Title: Sus scrofa 1-acyl-sn-glycerol-3-phosphate acyltransferase (AGPAT2)

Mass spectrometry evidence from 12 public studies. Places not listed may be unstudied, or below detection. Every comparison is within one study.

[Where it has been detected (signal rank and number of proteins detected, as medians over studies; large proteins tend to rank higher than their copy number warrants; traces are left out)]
  jejunum — rank 1200 of 3500 (1 study)
  pancreatic ductal organoids — rank 2000 of 8300 (1 study)
  liver — rank 2000 of 5600 (1 study)
  granulosa cells — rank 1600 of 3700 (2 studies, 1200 to 2100)
  pancreas — rank 2400 of 6500 (2 studies, 1500 to 3300)
  skeletal muscle — rank 1700 of 3000 (1 study)
  duodenum — rank 1800 of 3500 (1 study)
  stomach pylorus — rank 1800 of 3000 (1 study)
  anterior pituitary cells — rank 2900 of 6400 (1 study)
  cecum — rank 2400 of 3500 (1 study)
  pituitary gland — rank 3400 of 6400 (1 study)

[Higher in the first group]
  240 days vs 60 days of age [backfat of Ningxiang barrow pigs]: 1.4-fold (n=3)
  360 days vs 60 days of age [backfat of Ningxiang barrow pigs]: 1.4-fold (n=3)

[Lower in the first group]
  PEDV infection vs uninfected control [jejunum of 7-day-old piglets]: 1.6-fold (n=7)

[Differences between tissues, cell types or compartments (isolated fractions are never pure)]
  jejunum vs proximal colon [gastrointestinal mucus of adult pig]: 1.6-fold higher (n=3)